**THO1 THO complex subunit 1, Arabidopsis thaliana**

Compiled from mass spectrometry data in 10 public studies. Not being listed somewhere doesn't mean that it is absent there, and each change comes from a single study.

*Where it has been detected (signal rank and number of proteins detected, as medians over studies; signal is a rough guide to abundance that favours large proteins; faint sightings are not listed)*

root	rank 3700 of 7600 (3 studies, 2800 to 4900)
whole plant	rank 4800 of 10000 (1 study)
seedling	rank 3600 of 5400 (3 studies, 2700 to 4700)
seed	rank 4900 of 7800 (1 study)

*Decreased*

nitrogen starvation vs control with nitrogen, in Arabidopsis thaliana Col-0 plants: 1.9x (n=4)
nitrogen starvation vs control with nitrogen, in atg8 nine-gene mutant, in Arabidopsis thaliana plants: 3.4x (n=4)

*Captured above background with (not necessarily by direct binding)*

SR45-TurboID vs TurboID-YFP control, in streptavidin pull-downs from 10-day-old Arabidopsis thaliana seedlings: quantified only in SR45-TurboID (n=3)
RSB-TurboID pull-down vs YFP-TurboID control, in streptavidin pull-downs from biotin-treated Arabidopsis thaliana seedlings expressing TurboID fusions: 4.5x (n=3)